# Schizosaccharomyces pombe SPAC1F7.11c Uncharacterized transcriptional regulatory protein C1F7.11c [Q09922]

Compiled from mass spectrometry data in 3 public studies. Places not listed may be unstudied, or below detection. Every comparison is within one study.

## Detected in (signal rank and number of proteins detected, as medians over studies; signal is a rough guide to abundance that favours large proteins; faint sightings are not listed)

• cultured cells  no. 1600 of 3000 (2 studies, 1200 to 1900)

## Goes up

• phosphate-free medium for 4 h vs before starvation [Schizosaccharomyces pombe whole-cell lysates]: 1.4-fold
• phosphate-free medium for 8 h vs before starvation [Schizosaccharomyces pombe whole-cell lysates]: 1.4-fold
• phosphate-free medium for 12 h vs before starvation [Schizosaccharomyces pombe whole-cell lysates]: 1.4-fold
• phosphate-free medium for 24 h vs before starvation [Schizosaccharomyces pombe whole-cell lysates]: 1.4-fold

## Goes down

• thiamine (4 h, slp1 repression) vs 0 h [fission yeast p41-nmt1:slp1 cells grown in EMM]: 1.6-fold (n=4)
• thiamine (5 h, slp1 repression) vs 0 h [fission yeast p41-nmt1:slp1 cells grown in EMM]: 26-fold (n=4)